Oryza sativa Os08g0530200 – Os08g0530200 protein

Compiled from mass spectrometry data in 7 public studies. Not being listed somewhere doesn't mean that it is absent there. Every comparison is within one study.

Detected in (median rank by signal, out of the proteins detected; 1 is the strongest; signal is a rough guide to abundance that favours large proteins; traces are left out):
- shoot (Oryza sativa with Rhizoctonia solani) | #280 of 4300 (1 study)
- shoot | #300 of 4300 (1 study)
- seed | #780 of 6000 (1 study)
- seedling | #1100 of 4200 (1 study)
- cultured cells | #1300 of 1900 (1 study)
- leaf | #2700 of 7700 (4 studies, 600 to 5200)

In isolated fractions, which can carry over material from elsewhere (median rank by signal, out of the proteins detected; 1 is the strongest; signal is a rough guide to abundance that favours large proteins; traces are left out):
- shoot, extracellular vesicles | #130 of 3900 (1 study)
- shoot, extracellular vesicles (Oryza sativa with Rhizoctonia solani) | #210 of 3300 (1 study)

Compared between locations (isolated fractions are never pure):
- Oryza sativa; seed vs leaf: 5.7× higher (n=3)